Canis lupus RALY heteroous nuclear ribonucleoprotein (RALY)

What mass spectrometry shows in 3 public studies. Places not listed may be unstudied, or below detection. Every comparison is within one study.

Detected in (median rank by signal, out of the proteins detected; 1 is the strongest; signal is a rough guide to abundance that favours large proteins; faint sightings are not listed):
• endothelial colony-forming cells | #1200 of 7200 (1 study)
• mammary tumor | #860 of 2000 (1 study)
• SI-6 cells (Canis lupus familiaris with Influenza A virus) | #900 of 1300 (1 study)